## Whole-cell proteome of chicken limb-bud micromass cultures at day 15 versus day 1 of chondrogenesis (rows 1–339 of 2716)

Chicken embryonic limb-bud mesenchyme was plated as high-density micromass cultures, which spontaneously differentiate into cartilage in serum-containing Ham's F12 medium. Whole-cell lysates from day 15, when cartilage nodules and matrix are well developed, are compared here with lysates from day 1, when cells are still undifferentiated progenitors.

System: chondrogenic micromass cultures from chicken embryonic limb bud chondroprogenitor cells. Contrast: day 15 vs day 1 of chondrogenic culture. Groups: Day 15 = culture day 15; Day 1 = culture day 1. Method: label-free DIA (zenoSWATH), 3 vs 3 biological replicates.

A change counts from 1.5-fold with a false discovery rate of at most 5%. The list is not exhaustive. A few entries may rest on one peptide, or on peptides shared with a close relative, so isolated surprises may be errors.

Of 4945 proteins compared, 1305 were higher and 1411 lower in “Day 15” than in “Day 1”.

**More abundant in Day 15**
gene,protein name,factor,consistent replicates,q
akr,Aldo-keto reductase,64x,3/3,1e-08
SCIN,Adseverin,52x,3/3,3e-08
SGO1,Shugoshin_C domain-containing protein,47x,2/2,2e-06
TXNRD1,Thioredoxin-disulfide reductase,38x,3/3,2e-08
PSPH,O-phosphoserine phosphohydrolase,32x,3/3,4e-06
LDHA,L-lactate dehydrogenase,32x,3/3,3e-08
FABP,Heart fatty acid binding protein,25x,3/3,1e-08
COL10A1,C1q domain-containing protein,24x,3/3,2e-07
bFGF,Fibroblast growth factor,23x,3/3,6e-07
AKR1E2,Aldo_ket_red domain-containing protein,21x,3/3,1e-08
IL-18,Interleukin-18,21x,3/3,3e-07
SQSTM1,Uncharacterized protein,20x,3/3,1e-08
FAP,Dipeptidyl peptidase 4,20x,3/3,1e-08
TNFRSF21,Uncharacterized protein,20x,3/3,2e-08
TGM2,TGc domain-containing protein,19x,3/3,3e-07
SLC16A3,Monocarboxylate transporter 4,18x,3/3,2e-07
BG12,BG12,17x,3/3,1e-05
GALC,Galactocerebrosidase,16x,3/3,2e-07
GSTT1L,Glutathione transferase,16x,3/3,0.0003
P4HA2,Procollagen-proline 4-dioxygenase,16x,3/3,7e-08
COL2A1,Collagen alpha-1(II) chain,16x,3/3,1e-05
HAGH,"Hydroxyacylglutathione hydrolase, mitochondrial",14x,3/3,3e-05
ANXA2,Annexin,14x,3/3,7e-09
CTSA,Carboxypeptidase,14x,3/3,1e-08
GLB1,Beta-galactosidase,14x,3/3,1e-08
SNX8,PX domain-containing protein,14x,3/3,2e-05
P4HA1,Procollagen-proline 4-dioxygenase,13x,3/3,4e-08
CD63,Tetraspanin,13x,3/3,2e-08
PDLIM5,Uncharacterized protein,13x,3/3,1e-08
PDXK,Pyridoxal kinase,13x,3/3,2e-08
CAPN2,Calcium-activated neutral proteinase 2,12x,3/3,3e-08
COL8A2,C1q domain-containing protein,12x,3/3,6e-07
SLC2A14,MFS domain-containing protein,12x,3/3,6e-06
Q7LZ78,"Calcimedin, 32K",11x,3/3,7e-09
NDRG1,Uncharacterized protein,11x,3/3,3e-05
LOC395611,Glutathione transferase,11x,3/3,1e-07
CSTB,Cystatin domain-containing protein,11x,3/3,1e-06
ME1,Malic enzyme,11x,3/3,5e-08
COL6A3,Collagen alpha-3(VI) chain,11x,3/3,2e-08
PAPSS2,3'-phosphoadenosine-5'-phosphosulfate synthase,11x,3/3,1e-07
PLOD2,Procollagen-lysine 5-dioxygenase,11x,3/3,1e-07
WIPI1,Uncharacterized protein,10x,3/3,4e-06
C1QTNF3,C1q domain-containing protein,10x,3/3,1e-05
MYO1C,Unconventional myosin-Ic,9.9x,3/3,2e-08
MYLK,"Myosin light chain kinase, smooth muscle",9.8x,3/3,1e-07
LOC100859645,Glutathione transferase,9.7x,3/3,1e-06
NMRAL1,NmrA-like family domain-containing protein 1,9.6x,3/3,2e-08
EMP2,Epithelial membrane protein 2,9.6x,3/3,2e-06
COL9A1,Collagen alpha-1(IX) chain,9.4x,3/3,6e-05
HEXA,Beta-N-acetylhexosaminidase,9.4x,3/3,2e-08
A0A1D5P8E9,Uncharacterized protein,9.3x,3/3,3e-08
COL6A1,Collagen alpha-1(VI) chain,9.2x,3/3,4e-08
SLC44A1,Uncharacterized protein,9x,3/3,3e-05
COL1A2,Collagen alpha-2(I) chain,9x,3/3,0.0001
LOC100859645,Glutathione transferase,8.9x,3/3,1e-08
EPDR1,Uncharacterized protein,8.9x,3/3,6e-07
TPP1,Tripeptidyl aminopeptidase,8.8x,3/3,3e-08
BCAT1,Branched-chain-amino-acid aminotransferase,8.8x,3/3,3e-08
LAMP2,Lysosome-associated membrane glycoprotein 2,8.7x,3/3,8e-08
PGM1,Uncharacterized protein,8.7x,3/3,4e-08
ENPP6,Choline-specific glycerophosphodiester phosphodiesterase,8.7x,3/3,5e-07
CTSB,Cathepsin B,8.5x,3/3,3e-08
THY1,Thy-1 antigen,8.4x,3/3,3e-07
KDELR3,ER lumen protein-retaining receptor,8.4x,3/3,2e-05
NFIC,Nuclear factor 1,8.1x,3/3,3e-07
ARSB,Sulfatase domain-containing protein,8.1x,3/3,2e-08
A0A1D5NWV2,PTB domain-containing protein,8x,3/3,1e-05
HEXB,Beta-hexosaminidase,7.9x,3/3,1e-08
ANXA1,Annexin,7.8x,3/3,7e-08
POSTN,Uncharacterized protein,7.8x,3/3,0.0001
DDAH1,Dimethylargininase,7.8x,3/3,1e-07
CTSC,Cathepsin C,7.8x,3/3,4e-08
CD151,Tetraspanin,7.7x,3/3,2e-06
GUSB,Uncharacterized protein,7.7x,3/3,7e-08
A0A1D5PME9,Leucine rich repeat containing 15,7.6x,3/3,1e-05
MYO1D,Uncharacterized protein,7.6x,3/3,5e-07
LOC396224,IF rod domain-containing protein,7.6x,3/3,1e-08
MAOA,Amino_oxidase domain-containing protein,7.6x,3/3,0.004
NOV,Uncharacterized protein,7.5x,3/3,7e-06
CCDC88B,Calponin-homology (CH) domain-containing protein,7.5x,3/3,2e-05
GAAGSD,P-type domain-containing protein,7.4x,3/3,1e-07
TMEM106B,Uncharacterized protein,7.4x,3/3,3e-06
ERO1A,Uncharacterized protein,7.3x,3/3,3e-08
RCJMB04_8a2,RDHE2 dehydrogenase,7.2x,3/3,1e-05
NIT1,CN hydrolase domain-containing protein,7.1x,2/2,0.0009
CLN5,Uncharacterized protein,7.1x,3/3,2e-06
GALNS,Chondroitinsulfatase,7x,3/3,3e-08
RCJMB04_28i17,Lysosomal acid phosphatase,6.9x,3/3,7e-06
PPT1,Palmitoyl-protein hydrolase 1,6.9x,3/3,3e-08
ATP6AP1,Uncharacterized protein,6.9x,3/3,5e-07
A0A1D5PVT6,LAM_G_DOMAIN domain-containing protein,6.9x,3/3,2e-05
UGP2,UTP--glucose-1-phosphate uridylyltransferase,6.9x,3/3,9e-08

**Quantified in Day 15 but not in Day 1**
gene or accession,name,replicates detected
RBP7,FABP domain-containing protein,3/3
EXFABP,Extracellular fatty acid-binding protein,3/3
F13A1,TGc domain-containing protein,3/3
PHYKPL,Uncharacterized protein,3/3
LOC772080,IF rod domain-containing protein,3/3
FABP4,Adipocyte-type fatty acid-binding protein,3/3
E1C5Z3,Uncharacterized protein,3/3
TIMP3,Tissue inhibitor of metalloproteinase 3,3/3
SPAG17,Uncharacterized protein,3/3
LOC100857659,IF rod domain-containing protein,3/3
DPYS,Amidohydro-rel domain-containing protein,3/3
CRH,Corticotropin releasing hormone,3/3
CA4,Carbonate dehydratase IV,3/3
GATD3AL2,Uncharacterized protein,3/3
HOXB13,Homeobox domain-containing protein,3/3
KRT75L2,IF rod domain-containing protein,3/3
AQP1,Aquaporin-1,3/3
GLRX,Glutaredoxin-1,3/3
GCHFR,GTP cyclohydrolase 1 feedback regulatory protein,3/3
CYP4V2,Uncharacterized protein,3/3
Q9YGP0,Clusterin,3/3
VSIG10L,Ig-like domain-containing protein,3/3
COCH,Cochlin,3/3
Q9I898,Dolichyl-diphosphooligosaccharide--protein glycosyltransferase subunit DAD1,3/3
UGT2A1,UDP-glucuronosyltransferase,3/3
ITPR1,Uncharacterized protein,3/3
PLPP1,Lipid phosphate phosphohydrolase 1,3/3
CYB5D2,Cytochrome b5 heme-binding domain-containing protein,3/3
A0A3Q3B289,Chromosome 15 open reading frame 48,3/3
SGSH,Uncharacterized protein,3/3
STAT6,SH2 domain-containing protein,3/3
HTRA3,Uncharacterized protein,3/3
MELTF,Ovotransferrin,3/3
Q2QB50,Aldehyde oxidase,3/3
AADAC,Uncharacterized protein,3/3
DDO,DAO domain-containing protein,3/3
B0LY48,Calbindin,3/3
LGALS3,Galectin,3/3
S100A14,S_100 domain-containing protein,3/3
CD9,Tetraspanin,3/3
CYBRD1,Cytochrome b reductase 1,3/3
RNF216,RING-type domain-containing protein,3/3
MATN1,Cartilage matrix protein,3/3
NAT8,N-acetyltransferase domain-containing protein,3/3
SLC38A3,Aa_trans domain-containing protein,3/3
CPM,Peptidase_M14 domain-containing protein,3/3
PPEF1,Serine/threonine-protein phosphatase,3/3
EVPL,SH3 domain-containing protein,3/3
COL8A1,Collagen alpha-1(VIII) chain,3/3
SLC25A42,Uncharacterized protein,3/3
TRPV2,ANK_REP_REGION domain-containing protein,3/3
CALB2,Calretinin,3/3
RAB7B,Uncharacterized protein,3/3
TMEM45A,Uncharacterized protein,3/3
TTC39B,Tetratricopeptide repeat protein 39B,3/3
PTGES,Glutathione transferase,3/3
SERINC5,Serine incorporator 5,3/3
GBGT1,"Globoside alpha-1,3-N-acetylgalactosaminyltransferase 1",3/3
SYNM,IF rod domain-containing protein,3/3
PNAT3,Arylamine N-acetyltransferase,3/3
CLU,Clusterin,3/3
A0A3Q2TYT5,SEC7 domain-containing protein,3/3
CSGALNACT1,Hexosyltransferase,3/3

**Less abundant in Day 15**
gene name,protein name,factor,consistent replicates,q
CRABP2,Cellular retinoic acid-binding protein 2,30x,3/3,2e-08
HNRNPH2,Uncharacterized protein,30x,3/3,1e-05
A0A1D5PJ54,Uncharacterized protein,28x,2/2,4e-06
MCM5,DNA helicase,24x,3/3,1e-07
HNRNPA1,Helix-destabilizing protein,21x,2/2,8e-06
Q45KQ2,Aggrecan promoter binding protein,19x,3/3,3e-07
TUBA4A,Tubulin alpha chain,19x,3/3,2e-06
RBMXL1,RRM domain-containing protein,18x,3/3,1e-08
LOC100859737,Tubulin alpha chain,18x,3/3,1e-07
DUT,Deoxyuridine 5'-triphosphate nucleotidohydrolase,17x,2/2,0.0003
MCM3,DNA helicase,16x,3/3,2e-07
ALDH1A2,Retinal dehydrogenase 2,15x,3/3,2e-07
MCM2,DNA replication licensing factor MCM2,14x,3/3,1e-08
COX6A1,Cytochrome c oxidase subunit,14x,2/2,7e-06
MCM4,DNA helicase,13x,3/3,9e-06
BHMT2,Hcy-binding domain-containing protein,13x,2/2,6e-07
STMN1,Stathmin,13x,3/3,5e-07
ACTBL2,Uncharacterized protein,12x,3/3,6e-06
MCM6,DNA helicase,12x,3/3,4e-06
LOC100859737,Tubulin alpha chain,12x,3/3,7e-07
INTS5,INTS5_C domain-containing protein,11x,2/2,2e-06
MBD3,MBD domain-containing protein,11x,2/2,0.0002
ERBIN,PDZ domain-containing protein,11x,2/2,0.0003
MTA3,Uncharacterized protein,11x,2/2,9e-06
DDX5,DEAD box protein 5,11x,3/3,2e-08
PSME3,Proteasome activator complex subunit 3,10x,3/3,5e-08
SMARCA4,Uncharacterized protein,10x,2/2,4e-05
VCAN,Versican core protein,10x,2/2,5e-06
C5H14orf4,IRF-2BP1_2 domain-containing protein,9.9x,3/3,4e-07
UQCRB,Cytochrome b-c1 complex subunit 7,9.4x,3/3,7e-08
ADNP,Uncharacterized protein,9.1x,2/2,8e-06
HMGA1,High mobility group A1b,8.9x,3/3,6e-06
H2AFX,Histone H2A,8.8x,3/3,0.005
CHRAC1,CBFD_NFYB_HMF domain-containing protein,8.6x,2/2,3e-05
PCNP,PEST proteolytic signal-containing nuclear protein,8.2x,3/3,5e-05
NCAPD2,Condensin complex subunit 1,8x,3/3,2e-07
GTF3C6,TFIIIC_sub6 domain-containing protein,8x,2/2,0.004
SMC1A,Uncharacterized protein,7.9x,3/3,5e-05
LOC107049542,Uncharacterized protein,7.5x,3/3,6e-07
CDK1,Cyclin-dependent kinase 1,7.4x,3/3,3e-08
LOC107050018,Ribonuclease,7.4x,2/2,0.0002
GPC4,Uncharacterized protein,7.2x,3/3,1e-07
ADD1,Aldolase_II domain-containing protein,7.2x,3/3,1e-05
MARCKS,Myristoylated alanine-rich C-kinase substrate,7.2x,3/3,5e-07
POLDIP3,RRM domain-containing protein,7.1x,3/3,2e-05
BID,BH3-interacting domain death agonist,7.1x,2/2,0.0003
TIE1,Receptor protein-tyrosine kinase,7x,2/2,6e-07
SESTD1,CRAL-TRIO domain-containing protein,6.8x,2/2,0.0003
GATAD2A,GATA-type domain-containing protein,6.8x,2/2,5e-05
LOC107050717,Uncharacterized protein,6.8x,3/3,4e-06
TUBB4B,Tubulin beta chain,6.7x,3/3,4e-07
MEX3A,RING-type domain-containing protein,6.6x,2/2,5e-07
IGF2BP1,Insulin-like growth factor 2 mRNA-binding protein 3,6.6x,3/3,8e-07
KHDRBS3,KH domain-containing protein,6.5x,3/3,6e-05
YEATS2,Uncharacterized protein,6.5x,2/2,9e-05
SMC4,Structural maintenance of chromosomes protein,6.4x,3/3,4e-07
ISYNA1,Inositol-3-phosphate synthase,6.3x,3/3,1e-07
RBM15B,Uncharacterized protein,6.3x,2/2,0.0001
HMGB2,High mobility group protein B2,6.3x,3/3,4e-07
SF3A3,Matrin-type domain-containing protein,6.3x,3/3,3e-08
CTDSPL2,CTD small phosphatase-like protein 2,6.2x,2/2,9e-05
SNRPC,U1 small nuclear ribonucleoprotein C,6.2x,3/3,5e-07
LIG1,DNA ligase (ATP),6.2x,3/3,9e-07
DNMT3A,DNA (cytosine-5-)-methyltransferase,6.1x,3/3,1e-07
EIF4B,RRM domain-containing protein,6.1x,3/3,5e-07
UBAP2L,UBA domain-containing protein,6x,3/3,0.0007
NDUFA4,Uncharacterized protein,6x,3/3,7e-08
C19orf70,MICOS complex subunit MIC13,6x,2/2,6e-06
CDKAL1,CDK5 regulatory subunit-associated protein 1-like 1,6x,2/2,3e-05
TUBB3,Tubulin beta chain,6x,3/3,5e-08
MSH6,DNA mismatch repair protein,5.9x,3/3,2e-05
KHDRBS1,KH domain-containing protein,5.9x,3/3,3e-06
FBN3,Uncharacterized protein,5.8x,2/2,5e-05
NUP62,Nsp1_C domain-containing protein,5.8x,3/3,1e-05
O57613,Paranemin,5.7x,3/3,9e-08
UHRF1,RING-type E3 ubiquitin transferase,5.7x,2/2,8e-05
HIST1H111R,H15 domain-containing protein,5.7x,3/3,2e-06
A0A3Q2UPQ7,CHDCT2 domain-containing protein,5.7x,3/3,3e-07
RPL22L1,Uncharacterized protein,5.7x,3/3,7e-07
FUS,RRM domain-containing protein,5.6x,3/3,1e-07
SMARCB1,Matrix metalloproteinase 11,5.6x,3/3,5e-07
SHOX,,5.6x,2/2,0.0002
CYP51,Lanosterol 14alpha-demethylase,5.6x,3/3,1e-07
LAMB1,Laminin subunit beta-1,5.5x,3/3,8e-06
FUBP1,Uncharacterized protein,5.5x,3/3,3e-07
CHD5,DNA helicase,5.4x,3/3,4e-08
MSH2,DNA mismatch repair protein,5.4x,3/3,4e-06
SMC2,Structural maintenance of chromosomes protein,5.4x,3/3,3e-07
MATR3,Nuclear protein matrin 3,5.4x,3/3,2e-08
NASP,TPR_REGION domain-containing protein,5.3x,3/3,3e-07
AIP,AH receptor-interacting protein,5.3x,3/3,0.0005
SLC9A3R1,Na(+)/H(+) exchange regulatory cofactor NHE-RF,5.3x,3/3,1e-06

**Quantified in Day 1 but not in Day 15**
gene or accession,name,replicates detected
MBIP,Uncharacterized protein,3/3
Q90831,Transitin,3/3
FAM192A,FAM192A_Fyv6_N domain-containing protein,3/3
O57580,High molecular mass nuclear antigen,3/3
HN1L,Uncharacterized protein,3/3
YAP1,Transcriptional coactivator YAP1,3/3
C8H1orf52,Uncharacterized protein,3/3
UBQLN1,Uncharacterized protein,3/3
CADM1,Uncharacterized protein,3/3
Q9DGN8,Actin-associated protein palladin,3/3
AGBL4,Peptidase_M14 domain-containing protein,3/3
CHMP5,Uncharacterized protein,3/3
MAB21L2,Truncated MAB21L2,3/3
NCAPG,Cnd3 domain-containing protein,3/3
FADS2,Delta-6 fatty acid desaturase,3/3
SSBP2,Single-stranded DNA-binding protein 3,3/3
SMARCD2,SWIB domain-containing protein,3/3
A0A3Q2TU31,Uncharacterized protein,3/3
TMPO,Uncharacterized protein,3/3
UBE2J2,UBC core domain-containing protein,3/3
PSIP1,Lens epithelium-derived growth factor,3/3
A0A3Q2UMA0,HEAT repeat-containing protein 1,3/3
CXXC5,CXXC-type domain-containing protein,3/3
IPO4,Uncharacterized protein,3/3
DNMT3B,DNA (cytosine-5-)-methyltransferase,3/3
NFYC,Histone domain-containing protein,3/3
brg1,BRG1 protein,3/3
MCRIP1,Mapk-regulated corepressor-interacting protein 1,3/3
EBF3,IPT/TIG domain-containing protein,3/3
EMILIN3,EMI domain-containing protein,3/3
NDUFB1,Complex I-MNLL,3/3
RPS19BP1,40S ribosomal protein S19-binding protein 1,3/3
A0A1D5NXB5,Zinc finger protein 462,3/3
Q6SVA7,DMRT1 isoform d,3/3
GPC1,Glypican-1,3/3
DCX,Doublecortin,3/3
NCAPH,Condensin complex subunit 2,3/3
SUGP2,Uncharacterized protein,3/3
WNT5A,Protein Wnt,3/3
TCF7L2,HMG box domain-containing protein,3/3
CKS1B,Cyclin-dependent kinases regulatory subunit,3/3
TP53BP1,Uncharacterized protein,3/3
KLHL41,BTB domain-containing protein,3/3
ZFHX4,Zinc finger homeobox protein 4,3/3
CYP27C1,Uncharacterized protein,3/3
A0A1D5PLQ2,FIP1-like 1 protein,3/3
CDC42EP1,CRIB domain-containing protein,3/3
POLR2I,DNA-directed RNA polymerase subunit,3/3
YLPM1,Uncharacterized protein,3/3
RCJMB04_27m5,Deacetylase sirtuin-type domain-containing protein,3/3
SP1,Uncharacterized protein,3/3
PLK1,Serine/threonine-protein kinase PLK,3/3
CHCHD2P9,CHCH domain-containing protein,3/3
ALPL,Alkaline phosphatase,3/3
A0A3Q2U257,CHDCT2 domain-containing protein,3/3
RCJMB04_4g15,Pol_alpha_B_N domain-containing protein,3/3
C17H9orf78,Chromosome 9 open reading frame 78,3/3
DESI1,PPPDE domain-containing protein,3/3
BNC2,Uncharacterized protein,3/3
NKD1,Protein naked cuticle homolog,3/3
RTF1,Plus3 domain-containing protein,3/3
TCEA2,Uncharacterized protein,3/3
ROBO1,Uncharacterized protein,3/3
CGGBP1,Uncharacterized protein,3/3
ZIC2,Zinc finger protein Zic2,3/3
POLD3,DNA polymerase delta subunit 3,3/3
EBF2,IPT/TIG domain-containing protein,3/3
ARHGAP18,Rho-GAP domain-containing protein,3/3
CREB1,cAMP response element-binding protein,3/3
M9NCD4,Tripartite motif-containing protein 28,3/3
MRPS36,Alpha-ketoglutarate dehydrogenase subunit 4,3/3
MZT2B,Uncharacterized protein,3/3
PITX1,Homeobox protein,3/3
ZWILCH,Protein zwilch homolog,3/3
TNNI1,Uncharacterized protein,3/3
ZNF593,C2H2-type domain-containing protein,3/3
FUBP3,Uncharacterized protein,3/3
PRCC,Uncharacterized protein,3/3
KIFC1,Kinesin-like protein,3/3
A0A3Q2U3M1,Uncharacterized protein,3/3
A0A3Q2UD98,EMI domain-containing protein,3/3
A0A3Q2UQ22,DNA-directed RNA polymerase subunit,3/3
RFX2,RFX-type winged-helix domain-containing protein,3/3
UBXN7,UBX domain-containing protein,3/3
CDC42EP4,CRIB domain-containing protein,3/3
PWWP2A,PWWP domain-containing protein,3/3
CRMP1B,Collapsin response mediator protein-1B,3/3
POM121C,Uncharacterized protein,3/3
ATAD2,Bromo domain-containing protein,3/3
MFF,Uncharacterized protein,3/3
PEX14,Peroxin-14,3/3
EIF4ENIF1,Uncharacterized protein,3/3

Type II collagen, type X collagen and both prolyl 4-hydroxylase alpha subunits rise strongly, and extracellular fatty acid-binding protein, a marker of hypertrophic chicken chondrocytes, is detected on day 15 but not on day 1. On the other side, MCM2–6, dUTPase and stathmin fall, reflecting reduced proliferation, as do versican of the precartilage condensation and the retinoic acid pathway proteins CRABP2 and ALDH1A2. The cultures are mixed, so part of the change can reflect shifts in the proportions of chondrogenic and non-chondrogenic cells.